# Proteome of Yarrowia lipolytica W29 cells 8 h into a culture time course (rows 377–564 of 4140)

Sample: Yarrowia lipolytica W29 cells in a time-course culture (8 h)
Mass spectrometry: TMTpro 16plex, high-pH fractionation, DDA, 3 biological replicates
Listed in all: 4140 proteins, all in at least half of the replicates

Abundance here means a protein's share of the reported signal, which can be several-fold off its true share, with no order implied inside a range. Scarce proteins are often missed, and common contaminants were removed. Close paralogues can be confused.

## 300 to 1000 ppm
ACH1 (Note:Similar to ACH1 Acetyl-CoA hydrolase (Yarrowia lipolytica (strain CLIB 122 / E 150))); ACO5 (Note:Similar to POX3 Acyl-coenzyme A oxidase 3 (Yarrowia lipolytica (strain CLIB 122 / E 150))); AIM9 (Note:Similar to AIM9 Altered inheritance of mitochondria protein 9, mitochondrial (Yarrowia lipolytica (strain CLIB 122 / E 150))); ALK2 (Note:Similar to CYP52A13 Cytochrome P450 52A13 (Debaryomyces hansenii)); ATP5 (Note:Similar to ATP5 ATP synthase subunit 5, mitochondrial (Yarrowia lipolytica (strain CLIB 122 / E 150))); CBR1 (Note:Similar to CBR1 NADH-cytochrome b5 reductase 1 (Yarrowia lipolytica (strain CLIB 122 / E 150))); CCT4 (Note:Similar to CCT4 T-complex protein 1 subunit delta (Yarrowia lipolytica (strain CLIB 122 / E 150))); CTM2 (Note:Similar to ptf1 Pdp3-interacting factor 1 (Schizosaccharomyces pombe (strain 972 / ATCC 24843))); CYC1 (Note:Similar to CYC1 Cytochrome c (Yarrowia lipolytica (strain CLIB 122 / E 150))); ETR1 (Note:Similar to ETR1 Enoyl-[acyl-carrier-protein] reductase, mitochondrial (Yarrowia lipolytica (strain CLIB 122 / E 150))); FPR3 (Note:Similar to FPR3 FK506-binding protein 3 (Yarrowia lipolytica (strain CLIB 122 / E 150))); HCR1 (Note:Similar to HCR1 Eukaryotic translation initiation factor 3 subunit J (Yarrowia lipolytica (strain CLIB 122 / E 150))); HIS1 (Note:Similar to HIS1 ATP phosphoribosyltransferase (Yarrowia lipolytica (strain CLIB 122 / E 150))); LYS5 (Note:Similar to LYS5 Saccharopine dehydrogenase); MEF1 (Note:Similar to MEF1 Elongation factor G, mitochondrial (Yarrowia lipolytica (strain CLIB 122 / E 150))); MEU1 (Note:Similar to MEU1 S-methyl-5'-thioadenosine phosphorylase (Yarrowia lipolytica (strain CLIB 122 / E 150))); MYO1 (Note:Similar to MYO1 Myosin-1 (Yarrowia lipolytica (strain CLIB 122 / E 150))); NDH2 (Note:Similar to NDH2 External alternative NADH-ubiquinone oxidoreductase, mitochondrial (Yarrowia lipolytica (strain CLIB 122 / E 150))); NOP58 (Note:Similar to NOP58 Nucleolar protein 58 (Yarrowia lipolytica (strain CLIB 122 / E 150))); nubm; PAY32 (Note:Similar to PAY32 Peroxisomal targeting signal receptor (Yarrowia lipolytica (strain CLIB 122 / E 150))); PEX19 (Note:Similar to prx-19 Putative peroxisomal biogenesis factor 19 (Caenorhabditis elegans)); POX3 (Note:Similar to POX3 Acyl-coenzyme A oxidase 3 (Yarrowia lipolytica (strain CLIB 122 / E 150))); RBK1 (Note:Similar to RBK1 Ribokinase (Saccharomyces cerevisiae (strain ATCC 204508 / S288c))); RPL24 (Note:Similar to RPL24 Large ribosomal subunit protein eL24 (Yarrowia lipolytica (strain CLIB 122 / E 150))); RPS0 (Note:Similar to RPS0 Small ribosomal subunit protein uS2 (Yarrowia lipolytica (strain CLIB 122 / E 150))); SPT16 (Note:Similar to SPT16 FACT complex subunit SPT16 (Yarrowia lipolytica (strain CLIB 122 / E 150))); SUB2 (Note:Similar to SUB2 ATP-dependent RNA helicase SUB2 (Yarrowia lipolytica (strain CLIB 122 / E 150))); TIF34 (Note:Similar to TIF34 Eukaryotic translation initiation factor 3 subunit I (Yarrowia lipolytica (strain CLIB 122 / E 150))).
TIF35 (Note:Similar to TIF35 Eukaryotic translation initiation factor 3 subunit G (Yarrowia lipolytica (strain CLIB 122 / E 150))); tup1 (Note:Similar to rco-1 Transcriptional repressor rco-1 (Neurospora crassa (strain ATCC 24698 / 74-OR23-1A / CBS 708.71 / DSM 1257 / FGSC 987))); XPR2 (Note:Similar to XPR2 Alkaline extracellular protease (Yarrowia lipolytica (strain CLIB 122 / E 150))); YALI_ATCC20460_A000900.2 (Note:Protein of unknown function); YALI_ATCC20460_A001320.1 (Note:Similar to GCD11 Eukaryotic translation initiation factor 2 subunit gamma (Saccharomyces cerevisiae (strain ATCC 204508 / S288c))); YALI_ATCC20460_A002070.1 (Note:Similar to MAM33 Mitochondrial acidic protein MAM33 (Saccharomyces cerevisiae (strain ATCC 204508 / S288c))); YALI_ATCC20460_A005480.1 (Note:Similar to RLI1 Translation initiation factor RLI1 (Saccharomyces cerevisiae (strain ATCC 204508 / S288c))); YALI_ATCC20460_A005520.1 (Note:Similar to SEC63 Protein translocation protein SEC63 (Saccharomyces cerevisiae (strain ATCC 204508 / S288c))); YALI_ATCC20460_A005850.1 (Note:Similar to CPY1 Carboxypeptidase Y (Candida albicans)); YALI_ATCC20460_A005950.1 (Note:Similar to GDB1 Glycogen debranching enzyme (Saccharomyces cerevisiae (strain ATCC 204508 / S288c))); YALI_ATCC20460_A006130.1 (Note:Similar to Hsd17b11 Estradiol 17-beta-dehydrogenase 11 (Mus musculus)); YALI_ATCC20460_A006290.1 (Note:Similar to mug191 Meiotically up-regulated gene 191 protein (Schizosaccharomyces pombe (strain 972 / ATCC 24843))); YALI_ATCC20460_A006640.1 (Note:Similar to RPS23A Small ribosomal subunit protein uS12A (Naumovozyma castellii)); YALI_ATCC20460_A006700.1 (Note:Similar to YRA1 RNA annealing protein YRA1 (Saccharomyces cerevisiae (strain ATCC 204508 / S288c))); YALI_ATCC20460_B000390.1 (Note:Similar to tif211 Eukaryotic translation initiation factor 2 subunit alpha (Schizosaccharomyces pombe (strain 972 / ATCC 24843))); YALI_ATCC20460_B001140.1 (Note:Similar to rpn-1 26S proteasome regulatory subunit rpn-1 (Neurospora crassa (strain ATCC 24698 / 74-OR23-1A / CBS 708.71 / DSM 1257 / FGSC 987))); YALI_ATCC20460_B001250.1 (Note:Similar to SPBPB21E7.04c Probable catechol O-methyltransferase 2 (Schizosaccharomyces pombe (strain 972 / ATCC 24843))); YALI_ATCC20460_B001510.1 (Note:Protein of unknown function); YALI_ATCC20460_B002060.1 (Note:Similar to URA7 CTP synthase (Eremothecium gossypii (strain ATCC 10895 / CBS 109.51 / FGSC 9923 / NRRL Y-1056))); YALI_ATCC20460_B002130.1 (Note:Similar to APE4 Aspartyl aminopeptidase 4 (Saccharomyces cerevisiae (strain ATCC 204508 / S288c))); YALI_ATCC20460_B002150.1 (Note:Similar to PKH2 Serine/threonine-protein kinase PKH2 (Candida albicans (strain SC5314 / ATCC MYA-2876))); YALI_ATCC20460_B002160.1 (Note:Similar to HSP10 10 kDa heat shock protein, mitochondrial (Saccharomyces cerevisiae (strain ATCC 204508 / S288c))); YALI_ATCC20460_B002720.1 (Note:Similar to gar1 D-galacturonate reductase (Hypocrea jecorina)); YALI_ATCC20460_B002790.1 (Note:Similar to NIT3 Omega-amidase NIT3 (Saccharomyces cerevisiae (strain ATCC 204508 / S288c))); YALI_ATCC20460_B002840.1 (Note:Similar to LEU4 2-isopropylmalate synthase (Saccharomyces cerevisiae (strain ATCC 204508 / S288c))); YALI_ATCC20460_B003760.1 (Note:Similar to PDX1 Pyruvate dehydrogenase complex protein X component, mitochondrial (Saccharomyces cerevisiae (strain ATCC 204508 / S288c))); YALI_ATCC20460_B004000.1 (Note:Similar to echs1 Probable enoyl-CoA hydratase, mitochondrial (Dictyostelium discoideum)); YALI_ATCC20460_B004140.1 (Note:Similar to YHM2 Citrate/oxoglutarate carrier protein (Saccharomyces cerevisiae (strain ATCC 204508 / S288c))); YALI_ATCC20460_B005160.1 (Note:Similar to ARB_00147 Calnexin homolog ARB_00147 (Arthroderma benhamiae (strain ATCC MYA-4681 / CBS 112371))).
YALI_ATCC20460_B005940.1 (Note:Similar to SPAC23A1.17 SH3 domain-containing protein C23A1.17 (Schizosaccharomyces pombe (strain 972 / ATCC 24843))); YALI_ATCC20460_B006300.1 (Note:Similar to TCP1 T-complex protein 1 subunit alpha (Saccharomyces cerevisiae (strain ATCC 204508 / S288c))); YALI_ATCC20460_B006610.1 (Note:Similar to CPC735_031240 Subtilisin-like protease CPC735_031240 (Coccidioides posadasii (strain C735))); YALI_ATCC20460_B009460.1 (Note:Similar to ADE2 Phosphoribosylaminoimidazole carboxylase (Schwanniomyces occidentalis)); YALI_ATCC20460_B009560.1 (Note:Similar to PAO4 Polyamine oxidase 4 (Oryza sativa subsp. japonica)); YALI_ATCC20460_C000750.1 (Note:Similar to Aldh6a1 Methylmalonate-semialdehyde/malonate-semialdehyde dehydrogenase [acylating], mitochondrial (Rattus norvegicus)); YALI_ATCC20460_C001050.1; YALI_ATCC20460_C001140.1 (Note:Similar to SPS19 Peroxisomal 2,4-dienoyl-CoA reductase SPS19 [(3E)-enoyl-CoA-producing] (Saccharomyces cerevisiae (strain ATCC 204508 / S288c))); YALI_ATCC20460_C001480.1 (Note:Protein of unknown function); YALI_ATCC20460_C002090.1 (Note:Similar to GRX2 Glutaredoxin-2 (Saccharomyces cerevisiae (strain ATCC 204508 / S288c))); YALI_ATCC20460_C002310.1 (Note:Similar to OLE1 Acyl-CoA desaturase (Ajellomyces capsulatus)); YALI_ATCC20460_C002910.1 (Note:Similar to SPAC521.03 NADP-dependent 3-hydroxy acid dehydrogenase (Schizosaccharomyces pombe (strain 972 / ATCC 24843))); YALI_ATCC20460_C002960.1 (Note:Similar to end4 Endocytosis protein end4 (Schizosaccharomyces pombe (strain 972 / ATCC 24843))); YALI_ATCC20460_C004990.1 (Note:Similar to erp38 Protein disulfide-isomerase erp38 (Neurospora crassa (strain ATCC 24698 / 74-OR23-1A / CBS 708.71 / DSM 1257 / FGSC 987))); YALI_ATCC20460_C005750.1 (Note:Similar to CIR2 Probable electron transfer flavoprotein-ubiquinone oxidoreductase, mitochondrial (Saccharomyces cerevisiae (strain ATCC 204508 / S288c))); YALI_ATCC20460_C005920.1 (Note:Similar to TYS1 Tyrosine--tRNA ligase, cytoplasmic (Saccharomyces cerevisiae (strain ATCC 204508 / S288c))); YALI_ATCC20460_C006170.1 (Note:Similar to NOP1 rRNA 2'-O-methyltransferase fibrillarin (Eremothecium gossypii (strain ATCC 10895 / CBS 109.51 / FGSC 9923 / NRRL Y-1056))); YALI_ATCC20460_C006230.1 (Note:Similar to psoE Glutathione S-transferase psoE (Aspergillus fumigatus (strain ATCC MYA-4609 / CBS 101355 / FGSC A1100 / Af293))); YALI_ATCC20460_C006380.1 (Note:Similar to RPB1 DNA-directed RNA polymerase II subunit RPB1 (Eremothecium gossypii (strain ATCC 10895 / CBS 109.51 / FGSC 9923 / NRRL Y-1056))); YALI_ATCC20460_C006450.1 (Note:Similar to dtxS4 L-aspartate decarboxylase dtxS4 (Metarhizium robertsii (strain ARSEF 23 / ATCC MYA-3075))); YALI_ATCC20460_C006670.1 (Note:Similar to SPAC6G10.04c Probable proteasome subunit alpha type-6 (Schizosaccharomyces pombe (strain 972 / ATCC 24843))); YALI_ATCC20460_C007060.1 (Note:Similar to mge1 GrpE protein homolog, mitochondrial (Debaryomyces hansenii (strain ATCC 36239 / CBS 767 / BCRC 21394 / JCM 1990 / NBRC 0083 / IGC 2968))); YALI_ATCC20460_C007260.1 (Note:Protein of unknown function); YALI_ATCC20460_C007520.1 (Note:Protein of unknown function); YALI_ATCC20460_C008180.1 (Note:Similar to Ano10 Anoctamin-10 (Mus musculus)); YALI_ATCC20460_C008930.1 (Note:Similar to ILV3 Dihydroxy-acid dehydratase, mitochondrial (Saccharomyces cerevisiae (strain ATCC 204508 / S288c))); YALI_ATCC20460_D000930.1 (Note:Similar to UGDH UDP-glucose 6-dehydrogenase (Homo sapiens)); YALI_ATCC20460_D001790.1 (Note:Similar to SEC14 SEC14 cytosolic factor (Yarrowia lipolytica (strain CLIB 122 / E 150))); YALI_ATCC20460_D002520.1 (Note:Similar to ALT1 Probable alanine aminotransferase, mitochondrial (Saccharomyces cerevisiae (strain ATCC 204508 / S288c))).
YALI_ATCC20460_D002600.1; YALI_ATCC20460_D002800.1 (Note:Similar to PDC1 Pyruvate decarboxylase (Kluyveromyces lactis (strain ATCC 8585 / CBS 2359 / DSM 70799 / NBRC 1267 / NRRL Y-1140 / WM37))); YALI_ATCC20460_D003020.1 (Note:Similar to TIF5 Eukaryotic translation initiation factor 5 (Saccharomyces cerevisiae (strain ATCC 204508 / S288c))); YALI_ATCC20460_D003410.1 (Note:Similar to ANXC1 Annexin C1 (Cryptococcus neoformans var. grubii serotype A (strain H99 / ATCC 208821 / CBS 10515 / FGSC 9487))); YALI_ATCC20460_D003580.1 (Note:Similar to Bckdha 2-oxoisovalerate dehydrogenase subunit alpha, mitochondrial (Mus musculus)); YALI_ATCC20460_D003770.1 (Note:Similar to RPT5 26S proteasome regulatory subunit 6A (Saccharomyces cerevisiae (strain ATCC 204508 / S288c))); YALI_ATCC20460_D003990.1 (Note:Similar to VPS1 Vacuolar protein sorting-associated protein 1 (Saccharomyces cerevisiae (strain ATCC 204508 / S288c))); YALI_ATCC20460_D004090.1 (Note:Similar to AOX Alternative oxidase, mitochondrial (Yarrowia lipolytica (strain CLIB 122 / E 150))); YALI_ATCC20460_D004190.1 (Note:Similar to PDC1 Pyruvate decarboxylase (Kluyveromyces lactis (strain ATCC 8585 / CBS 2359 / DSM 70799 / NBRC 1267 / NRRL Y-1140 / WM37))); YALI_ATCC20460_D004350.1 (Note:Similar to YMR315W Uncharacterized protein YMR315W (Saccharomyces cerevisiae (strain ATCC 204508 / S288c))); YALI_ATCC20460_D004430.1 (Note:Similar to opsB Probable aspartic-type endopeptidase opsB (Aspergillus fumigatus (strain ATCC MYA-4609 / CBS 101355 / FGSC A1100 / Af293))); YALI_ATCC20460_D004710.1 (Note:Similar to RPT1 26S proteasome regulatory subunit 7 homolog (Saccharomyces cerevisiae (strain ATCC 204508 / S288c))); YALI_ATCC20460_D005020.1 (Note:Similar to KAP95 Importin subunit beta-1 (Saccharomyces cerevisiae (strain ATCC 204508 / S288c))); YALI_ATCC20460_D005400.1 (Note:Similar to yxbG Uncharacterized oxidoreductase YxbG (Bacillus subtilis (strain 168))); YALI_ATCC20460_D005730.1 (Note:Similar to RPL12 Large ribosomal subunit protein uL11 (Candida albicans (strain SC5314 / ATCC MYA-2876))); YALI_ATCC20460_D006180.1 (Note:Similar to YNL247W Cysteine--tRNA ligase (Saccharomyces cerevisiae (strain ATCC 204508 / S288c))); YALI_ATCC20460_D006190.1 (Note:Similar to PAN1 Actin cytoskeleton-regulatory complex protein PAN1 (Yarrowia lipolytica (strain CLIB 122 / E 150))); YALI_ATCC20460_D006900.1 (Note:Similar to NOP56 Nucleolar protein 56 (Saccharomyces cerevisiae (strain ATCC 204508 / S288c))); YALI_ATCC20460_D007190.1 (Note:Similar to GCN1 eIF-2-alpha kinase activator GCN1 (Saccharomyces cerevisiae (strain ATCC 204508 / S288c))); YALI_ATCC20460_D007290.1 (Note:Similar to ARO2 Chorismate synthase ARO2 (Saccharomyces cerevisiae (strain ATCC 204508 / S288c))); YALI_ATCC20460_D008320.1 (Note:Similar to CCT6 T-complex protein 1 subunit zeta (Saccharomyces cerevisiae (strain ATCC 204508 / S288c))); YALI_ATCC20460_D008580.1 (Note:Similar to GSK1 Glycogen synthase kinase 1 (Pyricularia oryzae (strain 70-15 / ATCC MYA-4617 / FGSC 8958))); YALI_ATCC20460_D009670.1; YALI_ATCC20460_D010100.1; YALI_ATCC20460_D010720.1 (Note:Similar to Aralar Electrogenic aspartate/glutamate antiporter Aralar, mitochondrial (Drosophila melanogaster)); YALI_ATCC20460_D011160.1 (Note:Similar to spn4 Septin homolog spn4 (Schizosaccharomyces pombe (strain 972 / ATCC 24843))); YALI_ATCC20460_D011310.1 (Note:Similar to ptf1 Pdp3-interacting factor 1 (Schizosaccharomyces pombe (strain 972 / ATCC 24843))); YALI_ATCC20460_D011360.1 (Note:Similar to hmgA Homogentisate 1,2-dioxygenase hmgA (Aspergillus fumigatus (strain ATCC MYA-4609 / CBS 101355 / FGSC A1100 / Af293))); YALI_ATCC20460_E000150.1 (Note:Similar to MYO2 Myosin-2 (Lachancea kluyveri (strain ATCC 58438 / CBS 3082 / BCRC 21498 / NBRC 1685 / JCM 7257 / NCYC 543 / NRRL Y-12651))).
YALI_ATCC20460_E000360.1 (Note:Similar to benA56 Tubulin beta chain (Aspergillus oryzae (strain ATCC 42149 / RIB 40))); YALI_ATCC20460_E000450.1 (Note:Protein of unknown function); YALI_ATCC20460_E000890.1 (Note:Similar to AIP1 Actin-interacting protein 1 (Saccharomyces cerevisiae (strain ATCC 204508 / S288c))); YALI_ATCC20460_E002240.1 (Note:Similar to DED81 Asparagine--tRNA ligase, cytoplasmic (Saccharomyces cerevisiae (strain ATCC 204508 / S288c))); YALI_ATCC20460_E002300.1 (Note:Similar to IDH1 Isocitrate dehydrogenase); YALI_ATCC20460_E002510.1 (Note:Similar to YSC84 Protein YSC84 (Saccharomyces cerevisiae (strain ATCC 204508 / S288c))); YALI_ATCC20460_E003080.1 (Note:Similar to aspC Probable aspartate/prephenate aminotransferase (Aquifex aeolicus (strain VF5))); YALI_ATCC20460_E003090.1 (Note:Similar to BNA6 Nicotinate-nucleotide pyrophosphorylase [carboxylating] (Saccharomyces cerevisiae (strain ATCC 204508 / S288c))); YALI_ATCC20460_E003300.1 (Note:Protein of unknown function); YALI_ATCC20460_E005190.1 (Note:Similar to CCL7 Probable CoA ligase CCL7 (Humulus lupulus)); YALI_ATCC20460_E005600.1 (Note:Similar to YFR006W Uncharacterized peptidase YFR006W (Saccharomyces cerevisiae (strain ATCC 204508 / S288c))); YALI_ATCC20460_E005620.1 (Note:Similar to psi1 Protein psi1 (Schizosaccharomyces pombe (strain 972 / ATCC 24843))); YALI_ATCC20460_E005930.1 (Note:Similar to FMDH Formate dehydrogenase (Pichia angusta)); YALI_ATCC20460_E006070.1 (Note:Protein of unknown function); YALI_ATCC20460_E006160.1 (Note:Similar to ACO2 Homocitrate dehydratase, mitochondrial (Saccharomyces cerevisiae (strain ATCC 204508 / S288c))); YALI_ATCC20460_E006230.1 (Note:Similar to SPBC13G1.02 Probable mannose-1-phosphate guanyltransferase (Schizosaccharomyces pombe (strain 972 / ATCC 24843))); YALI_ATCC20460_E006720.1 (Note:Similar to SPCC550.11 Probable importin c550.11 (Schizosaccharomyces pombe (strain 972 / ATCC 24843))); YALI_ATCC20460_E006850.1 (Note:Similar to AGX1 Alanine--glyoxylate aminotransferase 1 (Saccharomyces cerevisiae (strain ATCC 204508 / S288c))); YALI_ATCC20460_E008130.1 (Note:Similar to COP1 Coatomer subunit alpha (Saccharomyces cerevisiae (strain ATCC 204508 / S288c))); YALI_ATCC20460_E008760.1 (Note:Similar to MIA40 Mitochondrial intermembrane space import and assembly protein 40 (Mycosarcoma maydis)); YALI_ATCC20460_E009550.1 (Note:Similar to SSO1 Protein SSO1 (Saccharomyces cerevisiae (strain ATCC 204508 / S288c))); YALI_ATCC20460_E011000.1 (Note:Similar to PDB1 Pyruvate dehydrogenase E1 component subunit beta, mitochondrial (Saccharomyces cerevisiae (strain ATCC 204508 / S288c))); YALI_ATCC20460_E011400.1 (Note:Similar to STT4 Phosphatidylinositol 4-kinase STT4 (Saccharomyces cerevisiae (strain ATCC 204508 / S288c))); YALI_ATCC20460_E012310.1 (Note:Similar to RRP5 rRNA biogenesis protein RRP5 (Saccharomyces cerevisiae (strain ATCC 204508 / S288c))); YALI_ATCC20460_E012870.1 (Note:Protein of unknown function); YALI_ATCC20460_E012980.1 (Note:Similar to SUI3 Eukaryotic translation initiation factor 2 subunit beta (Saccharomyces cerevisiae (strain ATCC 204508 / S288c))); YALI_ATCC20460_E013120.1 (Note:Similar to RPL33B Large ribosomal subunit protein eL33B (Saccharomyces cerevisiae (strain ATCC 204508 / S288c))); YALI_ATCC20460_E013660.1 (Note:Similar to SPE3 Spermidine synthase SPE3 (Saccharomyces cerevisiae (strain ATCC 204508 / S288c))); YALI_ATCC20460_E013710.1 (Note:Similar to clc1 Clathrin light chain (Schizosaccharomyces pombe (strain 972 / ATCC 24843))).
YALI_ATCC20460_E013900.1 (Note:Similar to GDI1 Rab GDP-dissociation inhibitor (Saccharomyces cerevisiae (strain ATCC 204508 / S288c))); YALI_ATCC20460_E014070.1 (Note:Similar to ycjY Uncharacterized protein YcjY (Escherichia coli (strain K12))); YALI_ATCC20460_E014130.1 (Note:Similar to ARP3 Actin-related protein 3 (Saccharomyces cerevisiae (strain ATCC 204508 / S288c))); YALI_ATCC20460_E014330.1 (Note:Similar to twfA Twinfilin (Dictyostelium discoideum)); YALI_ATCC20460_E014350.1 (Note:Similar to CTT1 Catalase T (Saccharomyces cerevisiae (strain YJM789))); YALI_ATCC20460_F000150.1 (Note:Similar to YALI0F00396g Leucine aminopeptidase 2 (Yarrowia lipolytica (strain CLIB 122 / E 150))); YALI_ATCC20460_F000280.1 (Note:Similar to HSP31 Glutathione-independent glyoxalase HSP31 (Saccharomyces cerevisiae (strain ATCC 204508 / S288c))); YALI_ATCC20460_F000350.1 (Note:Similar to TPD3 Protein phosphatase PP2A regulatory subunit A (Saccharomyces cerevisiae (strain ATCC 204508 / S288c))); YALI_ATCC20460_F000370.1 (Note:Similar to YDJ1 Mitochondrial protein import protein MAS5 (Saccharomyces cerevisiae (strain ATCC 204508 / S288c))); YALI_ATCC20460_F000510.1 (Note:Similar to SEY1 Protein SEY1 (Yarrowia lipolytica (strain CLIB 122 / E 150))); YALI_ATCC20460_F000680.1 (Note:Similar to dak1 Dihydroxyacetone kinase 1 (Schizosaccharomyces pombe (strain 972 / ATCC 24843))); YALI_ATCC20460_F000980.1 (Note:Protein of unknown function); YALI_ATCC20460_F001130.1 (Note:Similar to RPT2 26S proteasome regulatory subunit 4 homolog (Saccharomyces cerevisiae (strain ATCC 204508 / S288c))); YALI_ATCC20460_F001140.1 (Note:Similar to Hibadh 3-hydroxyisobutyrate dehydrogenase, mitochondrial (Drosophila melanogaster)); YALI_ATCC20460_F001250.1 (Note:Similar to GCV1 Aminomethyltransferase, mitochondrial (Saccharomyces cerevisiae (strain ATCC 204508 / S288c))); YALI_ATCC20460_F001510.1 (Note:Similar to SEC21 Coatomer subunit gamma (Saccharomyces cerevisiae (strain ATCC 204508 / S288c))); YALI_ATCC20460_F001780.1 (Note:Similar to IDI1 Isopentenyl-diphosphate delta-isomerase IDI1 (Gibberella zeae (strain ATCC MYA-4620 / CBS 123657 / FGSC 9075 / NRRL 31084 / PH-1))); YALI_ATCC20460_F001940.1 (Note:Similar to RSC8 Chromatin structure-remodeling complex protein RSC8 (Saccharomyces cerevisiae (strain ATCC 204508 / S288c))); YALI_ATCC20460_F001970.1 (Note:Similar to PKAR cAMP-dependent protein kinase regulatory subunit (Yarrowia lipolytica (strain CLIB 122 / E 150))); YALI_ATCC20460_F002390.1 (Note:Similar to RPS9B Small ribosomal subunit protein uS4 (Candida albicans (strain SC5314 / ATCC MYA-2876))); YALI_ATCC20460_F003560.1 (Note:Similar to PRX1 Peroxiredoxin PRX1, mitochondrial (Saccharomyces cerevisiae (strain ATCC 204508 / S288c))); YALI_ATCC20460_F003640.1 (Note:Similar to GAD1 Glutamate decarboxylase (Saccharomyces cerevisiae (strain ATCC 204508 / S288c))); YALI_ATCC20460_F004760.1 (Note:Protein of unknown function); YALI_ATCC20460_F004830.1 (Note:Similar to CCT2 T-complex protein 1 subunit beta (Saccharomyces cerevisiae (strain ATCC 204508 / S288c))); YALI_ATCC20460_F005120.1 (Note:Similar to DJP1 DnaJ-like protein 1 (Saccharomyces cerevisiae (strain ATCC 204508 / S288c))); YALI_ATCC20460_F005780.1 (Note:Similar to SSD1 Virulence protein SSD1 (Candida albicans (strain SC5314 / ATCC MYA-2876))); YALI_ATCC20460_F005810.1 (Note:Similar to RPA190 DNA-directed RNA polymerase I subunit RPA190 (Saccharomyces cerevisiae (strain ATCC 204508 / S288c))); YALI_ATCC20460_F006520.1 (Note:Similar to VMA4 V-type proton ATPase subunit E (Candida albicans)); YALI_ATCC20460_F007040.1 (Note:Similar to SWH1 Oxysterol-binding protein homolog 1 (Saccharomyces cerevisiae (strain ATCC 204508 / S288c))).
YALI_ATCC20460_F007310.1 (Note:Similar to mrpl12 Large ribosomal subunit protein bL12m (Neurospora crassa (strain ATCC 24698 / 74-OR23-1A / CBS 708.71 / DSM 1257 / FGSC 987))); YALI_ATCC20460_F007760.1 (Note:Similar to gsy-1 Glycogen [starch] synthase (Neurospora crassa (strain ATCC 24698 / 74-OR23-1A / CBS 708.71 / DSM 1257 / FGSC 987))); YALI_ATCC20460_F008530.1 (Note:Similar to ATP4 ATP synthase subunit 4, mitochondrial (Yarrowia lipolytica (strain CLIB 122 / E 150))); YALI_ATCC20460_F008620.1 (Note:Similar to orf19.4149.1 Small ribosomal subunit protein uS17 (Candida albicans (strain SC5314 / ATCC MYA-2876))); YALI_ATCC20460_F009880.1 (Note:Similar to ADO1 Adenosine kinase (Saccharomyces cerevisiae (strain ATCC 204508 / S288c))); YALI_ATCC20460_F010450.1 (Note:Similar to TRP5 Tryptophan synthase (Saccharomyces cerevisiae (strain ATCC 204508 / S288c))); YALI_ATCC20460_F010990.1 (Note:Similar to PIM1 Lon protease homolog, mitochondrial (Yarrowia lipolytica (strain CLIB 122 / E 150))); YALI_ATCC20460_F011000.1 (Note:Similar to UGA2 Succinate-semialdehyde dehydrogenase); YALI_ATCC20460_F011980.1 (Note:Similar to kapA Importin subunit alpha (Penicillium rubens (strain ATCC 28089 / DSM 1075 / NRRL 1951 / Wisconsin 54-1255))); YALI_ATCC20460_F012300.1 (Note:Similar to MES1 Methionine--tRNA ligase, cytoplasmic (Saccharomyces cerevisiae (strain ATCC 204508 / S288c))); YALI_ATCC20460_F012440.1 (Note:Similar to SPAC1805.16c Putative purine nucleoside phosphorylase (Schizosaccharomyces pombe (strain 972 / ATCC 24843))); YALI_ATCC20460_F012620.1 (Note:Similar to ERG13 Hydroxymethylglutaryl-CoA synthase (Saccharomyces cerevisiae (strain ATCC 204508 / S288c))); YALI_ATCC20460_F012780.1 (Note:Similar to ATG23 Autophagy-related protein 23 (Gibberella zeae (strain ATCC MYA-4620 / CBS 123657 / FGSC 9075 / NRRL 31084 / PH-1))); YALI_ATCC20460_F013200.1 (Note:Similar to cdc22 Ribonucleoside-diphosphate reductase large chain (Schizosaccharomyces pombe (strain 972 / ATCC 24843))).